Protein content of differentiating immortalized human skeletal muscle cultures (7304.1 line) (1 to 235 of 2115)

Immortalized human 7304.1 skeletal myoblasts were first put through a transfection procedure as controls. They were then switched to serum-free DMEM, which makes myoblasts exit the cell cycle and fuse into multinucleated myotubes. Whole-cell lysates were measured by label-free mass spectrometry.

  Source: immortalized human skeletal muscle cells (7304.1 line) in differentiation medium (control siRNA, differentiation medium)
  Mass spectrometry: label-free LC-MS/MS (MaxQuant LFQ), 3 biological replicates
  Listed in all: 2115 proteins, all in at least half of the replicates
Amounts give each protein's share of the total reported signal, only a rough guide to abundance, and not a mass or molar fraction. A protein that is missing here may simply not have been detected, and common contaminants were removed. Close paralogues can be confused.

  Actin, alpha cardiac muscle 1 (ACTC1/ACTA2/ACTG2) — 8.2%
  Glyceraldehyde-3-phosphate dehydrogenase (GAPDH) — 4.6%
  Actin, cytoplasmic 1 (ACTB/ACTG1) — 3.2%
  Elongation factor 1-alpha 1 (EEF1A1/EEF1A1P5/EEF1A2) — 2.7%
  Tubulin alpha-1B chain (TUBA1B) — 2.6%
  Alpha-enolase (ENO1) — 2%
  L-lactate dehydrogenase A chain (LDHA) — 2%
  Filamin-A (FLNA) — 1.8%
  Tubulin beta-4B chain (TUBB4B) — 1.7%
  Heat shock protein beta-1 (HSPB1) — 1.6%
  Annexin A2 (ANXA2/ANXA2P2) — 1.6%
  Pyruvate kinase PKM (PKM) — 1.5%
  Myosin-9 (MYH9) — 1.5%
  Fructose-bisphosphate aldolase A (ALDOA) — 1.3%
  Triosephosphate isomerase (TPI1) — 1.3%
  Filamin-C (FLNC) — 1.3%
  Peptidyl-prolyl cis-trans isomerase A (PPIA) — 1.3%
  Phosphoglycerate kinase 1 (PGK1) — 1.2%
  Annexin A5 (ANXA5) — 1.1%
  Heat shock cognate 71 kDa protein (HSPA8) — 1.1%
  Heat shock protein HSP 90-beta (HSP90AB1) — 1%
  Profilin-1 (PFN1) — 0.91%
  Endoplasmin (HSP90B1) — 0.87%
  Endoplasmic reticulum chaperone BiP (HSPA5) — 0.81%
  Neuroblast differentiation-associated protein AHNAK (AHNAK) — 0.76%
  Protein disulfide-isomerase (P4HB) — 0.67%
  Serpin H1 (SERPINH1) — 0.55%
  Protein disulfide-isomerase A3 (PDIA3) — 0.45%
  Clathrin heavy chain 1 (CLTC) — 0.45%
  Talin-1 (TLN1) — 0.44%
  Phosphoglycerate mutase 1 (PGAM1) — 0.43%
  L-lactate dehydrogenase B chain (LDHB) — 0.43%
  Peroxiredoxin-1 (PRDX1) — 0.42%
  Moesin (MSN) — 0.42%
  Elongation factor 2 (EEF2) — 0.42%
  Vimentin (VIM) — 0.38%
  Heat shock protein HSP 90-alpha (HSP90AA1) — 0.35%
  Cytoplasmic dynein 1 heavy chain 1 (DYNC1H1) — 0.34%
  Tubulin beta chain (TUBB) — 0.33%
  Caldesmon (CALD1) — 0.33%
  Eukaryotic initiation factor 4A-I (EIF4A1) — 0.32%
  Vinculin (VCL) — 0.32%
  Desmin (DES) — 0.31%
  Myosin-3 (MYH3) — 0.31%
  60 kDa heat shock protein, mitochondrial (HSPD1) — 0.31%
  Neutral alpha-glucosidase AB (GANAB) — 0.3%
  Histone H4 (H4C1) — 0.29%
  Glutathione S-transferase P (GSTP1) — 0.28%
  Transgelin-2 (TAGLN2) — 0.28%
  Calreticulin (CALR) — 0.27%
  ATP synthase F(1) complex subunit beta, mitochondrial (ATP5F1B) — 0.27%
  LIM and SH3 domain protein 1 (LASP1) — 0.27%
  14-3-3 protein zeta/delta (YWHAZ) — 0.26%
  GTP-binding nuclear protein Ran (RAN) — 0.26%
  Alpha-actinin-4 (ACTN4) — 0.26%
  Cofilin-1 (CFL1) — 0.26%
  Nucleoside diphosphate kinase B (NME2) — 0.25%
  Glucose-6-phosphate isomerase (GPI) — 0.25%
  High mobility group protein B1 (HMGB1) — 0.25%
  Annexin A1 (ANXA1) — 0.25%
  Annexin A6 (ANXA6) — 0.24%
  Gelsolin (GSN) — 0.23%
  Galectin-1 (LGALS1) — 0.22%
  Fascin (FSCN1) — 0.22%
  Palladin (PALLD) — 0.22%
  Ubiquitin-like modifier-activating enzyme 1 (UBA1) — 0.21%
  Alpha-actinin-1 (ACTN1) — 0.21%
  Elongation factor 1-gamma (EEF1G) — 0.21%
  Tropomyosin alpha-4 chain (TPM4) — 0.21%
  DNA-dependent protein kinase catalytic subunit (PRKDC) — 0.21%
  Transketolase (TKT) — 0.21%
  ATP synthase F(1) complex subunit alpha, mitochondrial (ATP5F1A) — 0.2%
  Transitional endoplasmic reticulum ATPase (VCP) — 0.2%
  Malate dehydrogenase, mitochondrial (MDH2) — 0.2%
  Protein disulfide-isomerase A4 (PDIA4) — 0.2%
  14-3-3 protein epsilon (YWHAE) — 0.2%
  Puromycin-sensitive aminopeptidase (NPEPPS) — 0.19%
  Stress-70 protein, mitochondrial (HSPA9) — 0.19%
  X-ray repair cross-complementing protein 6 (XRCC6) — 0.19%
  Stathmin (STMN1) — 0.18%
  Septin-7 (SEPTIN7) — 0.18%
  Rab GDP dissociation inhibitor beta (GDI2) — 0.18%
  Transgelin (TAGLN) — 0.17%
  Histone H2A type 1-J (H2AC14/H2AC12/H2AJ/…) — 0.17%
  Reticulon-4 (RTN4) — 0.17%
  Protein disulfide-isomerase A6 (PDIA6) — 0.17%
  Nestin (NES) — 0.17%
  WD repeat-containing protein 1 (WDR1) — 0.17%
  Peptidyl-prolyl cis-trans isomerase B (PPIB) — 0.17%
  Cytoskeleton-associated protein 4 (CKAP4) — 0.17%
  Calnexin (CANX) — 0.16%
  T-complex protein 1 subunit beta (CCT2) — 0.16%
  Prelamin-A/C (LMNA) — 0.16%
  1,4-alpha-glucan-branching enzyme (GBE1) — 0.15%
  Nicotinamide N-methyltransferase (NNMT) — 0.15%
  Heterogeneous nuclear ribonucleoprotein K (HNRNPK) — 0.15%
  Dihydropyrimidinase-related protein 2 (DPYSL2) — 0.14%
  Myosin light polypeptide 6 (MYL6) — 0.14%
  Cathepsin D (CTSD) — 0.14%
  T-complex protein 1 subunit theta (CCT8) — 0.13%
  Transaldolase (TALDO1) — 0.13%
  Tubulin beta-3 chain (TUBB3) — 0.13%
  Prolyl 4-hydroxylase subunit alpha-1 (P4HA1) — 0.13%
  X-ray repair cross-complementing protein 5 (XRCC5) — 0.13%
  Rho GDP-dissociation inhibitor 1 (ARHGDIA) — 0.13%
  Chloride intracellular channel protein 1 (CLIC1) — 0.13%
  14-3-3 protein theta (YWHAQ) — 0.13%
  14-3-3 protein beta/alpha (YWHAB) — 0.12%
  Complex I assembly factor ACAD9, mitochondrial (ACAD9) — 0.12%
  Reticulocalbin-1 (RCN1) — 0.12%
  Histone H3.2 (H3C15) — 0.12%
  Septin-9 (SEPTIN9) — 0.12%
  T-complex protein 1 subunit gamma (CCT3) — 0.12%
  Peroxiredoxin-6 (PRDX6) — 0.11%
  Exportin-2 (CSE1L) — 0.11%
  Heterogeneous nuclear ribonucleoprotein L (HNRNPL) — 0.11%
  T-complex protein 1 subunit alpha (TCP1) — 0.11%
  Large ribosomal subunit protein uL4 (RPL4) — 0.11%
  Nucleolin (NCL) — 0.11%
  Septin-2 (SEPTIN2) — 0.11%
  SPARC (SPARC) — 0.11%
  Malate dehydrogenase, cytoplasmic (MDH1) — 0.1%
  6-phosphogluconate dehydrogenase, decarboxylating (PGD) — 0.1%
  Polypyrimidine tract-binding protein 1 (PTBP1) — 0.1%
  Peptidyl-prolyl cis-trans isomerase FKBP5 (FKBP5) — 0.1%
  Eukaryotic translation initiation factor 5A-1 (EIF5A/EIF5A2/EIF5AL1) — 0.1%
  Glutamate dehydrogenase 1, mitochondrial (GLUD1/GLUD2) — 0.1%
  Cathepsin B (CTSB) — 0.1%
  Long-chain-fatty-acid--CoA ligase 1 (ACSL1) — 0.1%
  Elongation factor Tu, mitochondrial (TUFM) — 0.1%
  Dolichyl-diphosphooligosaccharide--protein glycosyltransferase subunit 1 (RPN1) — 0.1%
  Ubiquitin-ribosomal protein eS31 fusion protein (RPS27A/UBA52/UBB/…) — 0.1%
  Cullin-associated NEDD8-dissociated protein 1 (CAND1) — 0.1%
  Integrin beta-1 (ITGB1) — 0.099%
  Importin subunit beta-1 (KPNB1) — 0.099%
  Spectrin beta chain, non-erythrocytic 1 (SPTBN1) — 0.098%
  Serine hydroxymethyltransferase, mitochondrial (SHMT2) — 0.098%
  Large ribosomal subunit protein eL6 (RPL6) — 0.098%
  Fatty acid synthase (FASN) — 0.098%
  Prolyl 4-hydroxylase subunit alpha-2 (P4HA2) — 0.098%
  T-complex protein 1 subunit delta (CCT4) — 0.097%
  Kelch-like protein 41 (KLHL41) — 0.097%
  Parkinson disease protein 7 (PARK7) — 0.096%
  Thrombospondin-1 (THBS1) — 0.096%
  Histone H2B type 1-L (H2BC13/H2BC14/H2BC15/…) — 0.096%
  Small ribosomal subunit protein uS2 (RPSA) — 0.096%
  Poly(rC)-binding protein 1 (PCBP1) — 0.096%
  Microtubule-associated protein 4 (MAP4) — 0.095%
  T-complex protein 1 subunit zeta (CCT6A) — 0.094%
  Large ribosomal subunit protein eL8 (RPL7A) — 0.093%
  Perilipin-3 (PLIN3) — 0.093%
  NADH-cytochrome b5 reductase 3 (CYB5R3) — 0.092%
  Large ribosomal subunit protein uL30 (RPL7) — 0.091%
  Microtubule-actin cross-linking factor 1, isoforms 1/2/3/4/5 (MACF1) — 0.09%
  Coatomer subunit alpha (COPA) — 0.09%
  Adenylyl cyclase-associated protein 1 (CAP1) — 0.089%
  UTP--glucose-1-phosphate uridylyltransferase (UGP2) — 0.089%
  Elongation factor 1-delta (EEF1D) — 0.089%
  Far upstream element-binding protein 2 (KHSRP) — 0.088%
  Major vault protein (MVP) — 0.087%
  Thioredoxin-dependent peroxide reductase, mitochondrial (PRDX3) — 0.087%
  14-3-3 protein gamma (YWHAG) — 0.086%
  Glucosidase 2 subunit beta (PRKCSH) — 0.086%
  Citrate synthase, mitochondrial (CS) — 0.086%
  Septin-11 (SEPTIN11) — 0.085%
  T-complex protein 1 subunit epsilon (CCT5) — 0.083%
  Chloride intracellular channel protein 4 (CLIC4) — 0.082%
  Unconventional myosin-Ic (MYO1C) — 0.082%
  Calumenin (CALU) — 0.081%
  Kinesin-1 heavy chain (KIF5B) — 0.08%
  Small ribosomal subunit protein uS4 (RPS9) — 0.08%
  Zyxin (ZYX) — 0.08%
  ADP/ATP translocase 3 (SLC25A6) — 0.079%
  Heat shock 70 kDa protein 4 (HSPA4) — 0.079%
  Phosphatidylethanolamine-binding protein 1 (PEBP1) — 0.078%
  Protein S100-A6 (S100A6) — 0.077%
  T-complex protein 1 subunit eta (CCT7) — 0.077%
  Small ribosomal subunit protein eS1 (RPS3A) — 0.077%
  26S proteasome non-ATPase regulatory subunit 11 (PSMD11) — 0.077%
  Tubulin beta-6 chain (TUBB6) — 0.077%
  Heterogeneous nuclear ribonucleoprotein D0 (HNRNPD) — 0.076%
  Lupus La protein (SSB) — 0.076%
  Filamin-B (FLNB) — 0.076%
  Heat shock 70 kDa protein 1B (HSPA1B/HSPA1A) — 0.076%
  Bifunctional glutamate/proline--tRNA ligase (EPRS1) — 0.076%
  Histone H1.2 (H1-2/H1-4/H1-3/…) — 0.076%
  Eukaryotic translation initiation factor 3 subunit A (EIF3A) — 0.075%
  Small ribosomal subunit protein eS4, X isoform (RPS4X) — 0.074%
  Ras GTPase-activating-like protein IQGAP1 (IQGAP1) — 0.074%
  Hexokinase-1 (HK1) — 0.073%
  Fermitin family homolog 2 (FERMT2) — 0.073%
  Leucine-rich PPR motif-containing protein, mitochondrial (LRPPRC) — 0.073%
  10 kDa heat shock protein, mitochondrial (HSPE1) — 0.072%
  Small ribosomal subunit protein eS8 (RPS8) — 0.072%
  Synaptopodin-2 (SYNPO2) — 0.072%
  Coronin-1C (CORO1C) — 0.072%
  EH domain-containing protein 2 (EHD2) — 0.071%
  Inosine-5'-monophosphate dehydrogenase 2 (IMPDH2) — 0.071%
  Adenosylhomocysteinase (AHCY) — 0.07%
  ATP-dependent 6-phosphofructokinase, platelet type (PFKP) — 0.07%
  Stress-induced-phosphoprotein 1 (STIP1) — 0.07%
  Caveolae-associated protein 1 (CAVIN1) — 0.07%
  Actin-related protein 2 (ACTR2) — 0.07%
  Glutathione reductase, mitochondrial (GSR) — 0.069%
  Glycine--tRNA ligase (GARS1) — 0.069%
  F-actin-capping protein subunit alpha-1 (CAPZA1) — 0.068%
  Transcription intermediary factor 1-beta (TRIM28) — 0.067%
  Procollagen-lysine,2-oxoglutarate 5-dioxygenase 1 (PLOD1) — 0.066%
  C-1-tetrahydrofolate synthase, cytoplasmic (MTHFD1) — 0.066%
  Tubulin beta-2A chain (TUBB2A) — 0.066%
  Tubulin-specific chaperone A (TBCA) — 0.066%
  Isocitrate dehydrogenase [NADP], mitochondrial (IDH2) — 0.066%
  Heterogeneous nuclear ribonucleoprotein U (HNRNPU) — 0.065%
  Cysteine and glycine-rich protein 1 (CSRP1) — 0.065%
  Small ribosomal subunit protein RACK1 (RACK1) — 0.065%
  Large ribosomal subunit protein eL13 (RPL13) — 0.065%
  Small ribosomal subunit protein uS3 (RPS3) — 0.065%
  ATP-citrate synthase (ACLY) — 0.064%
  Small ribosomal subunit protein uS13 (RPS18) — 0.063%
  Thioredoxin reductase 1, cytoplasmic (TXNRD1) — 0.063%
  Large ribosomal subunit protein uL18 (RPL5) — 0.062%
  Leucine-rich repeat-containing protein 59 (LRRC59) — 0.062%
  Proliferation-associated protein 2G4 (PA2G4) — 0.062%
  Glucose-6-phosphate 1-dehydrogenase (G6PD) — 0.061%
  Nucleosome assembly protein 1-like 1 (NAP1L1) — 0.061%
  Aspartate aminotransferase, mitochondrial (GOT2) — 0.061%
  Fibronectin (FN1) — 0.061%
  Phosphoglucomutase-1 (PGM1) — 0.061%
  Actin-related protein 3 (ACTR3) — 0.061%
  Serine/threonine-protein phosphatase 2A 65 kDa regulatory subunit A alpha isoform (PPP2R1A) — 0.06%
  Large ribosomal subunit protein uL1 (RPL10A) — 0.06%
  Large ribosomal subunit protein eL27 (RPL27) — 0.06%
  Large ribosomal subunit protein uL10 (RPLP0/RPLP0P6) — 0.06%
  Acidic leucine-rich nuclear phosphoprotein 32 family member A (ANP32A) — 0.06%
  Splicing factor, proline- and glutamine-rich (SFPQ) — 0.06%

Muscle-specific proteins such as desmin and embryonic myosin heavy chain (MYH3) rise into the upper part of the list, alongside the abundant glycolytic, cytoskeletal and chaperone proteins. These cultures were heterogeneous, with fewer than half of the cells fused, so the profile mixes myotubes with unfused mononuclear cells.